**Rattus norvegicus Kntc1, Kinetochore associated 1**

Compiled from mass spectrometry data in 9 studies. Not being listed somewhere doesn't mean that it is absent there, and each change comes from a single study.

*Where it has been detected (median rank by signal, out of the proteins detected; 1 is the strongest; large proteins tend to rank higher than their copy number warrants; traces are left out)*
  heart primordium [no. 1100 of 7200 (1 study)]
  primitive heart tube [no. 1400 of 7100 (1 study)]
  spermatocytes [no. 1100 of 4300 (1 study)]
  astrocytes [no. 1300 of 3700 (1 study)]
  spermatids [no. 1400 of 4200 (1 study)]
  PC12 cells [no. 1900 of 3700 (2 studies, 1800 to 2100)]
  Sertoli cells [no. 2200 of 4400 (1 study)]
  RCS cells [no. 2100 of 3400 (1 study)]
  INS-1E cells [no. 4300 of 10000 (1 study)]
  NR8383 cells [no. 4100 of 6000 (1 study)]

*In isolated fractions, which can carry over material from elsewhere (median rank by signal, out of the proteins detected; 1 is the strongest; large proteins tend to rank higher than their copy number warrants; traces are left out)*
  L6 myoblasts, membranes [no. 1100 of 6200 (1 study)]
  INS-1E cells, cytoplasm [no. 2000 of 6800 (1 study)]

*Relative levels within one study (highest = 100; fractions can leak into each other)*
  fractions of INS-1E cells: cytoplasm 100, whole 34, nucleus 8, membranes 4

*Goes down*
  1 day of differentiation vs undifferentiated myoblasts — membrane-enriched fraction of rat L6 myoblast cell line differentiated into myotubes — 1.5× (n=3)
  3 days of differentiation vs undifferentiated myoblasts — membrane-enriched fraction of rat L6 myoblast cell line differentiated into myotubes — 2.2× (n=3)
  7-day myotubes vs undifferentiated myoblasts — membrane-enriched fraction of rat L6 myoblast cell line differentiated into myotubes — 3× (n=3)

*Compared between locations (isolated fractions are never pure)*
  cytoplasm vs total lysate — Rattus norvegicus INS-1E cells — 2.3× higher (n=3)
  membrane fraction vs total lysate — Rattus norvegicus INS-1E cells — 8.4× lower (n=3)
  nucleus vs total lysate — Rattus norvegicus INS-1E cells — 4.3× lower (n=3)